# CELE_W09D10.5 N-acetylgalactosaminide beta-1,3-galactosyltransferase, Caenorhabditis elegans

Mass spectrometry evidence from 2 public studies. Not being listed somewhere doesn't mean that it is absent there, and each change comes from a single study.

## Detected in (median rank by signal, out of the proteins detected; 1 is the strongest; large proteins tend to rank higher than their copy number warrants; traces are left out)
  young adult: rank 3000 of 5400 (1 study)

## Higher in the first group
  whole adult C. elegans worms | day 5 vs day 1 of adulthood, wild type | quantified only in WT day 5 (n=4)
  whole adult C. elegans worms | day 15 vs day 1 of adulthood, wild type | quantified only in WT day 15 (n=4)

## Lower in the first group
  1-day-old adult Caenorhabditis elegans wild-type worms | cisplatin (300 ug/ml, 6 h) vs untreated | 1.5-fold (n=4)
  1-day-old adult Caenorhabditis elegans sek-1 mutant worms | cisplatin (300 ug/ml, 6 h) vs untreated, in sek-1 mutants | 1.5-fold (n=4)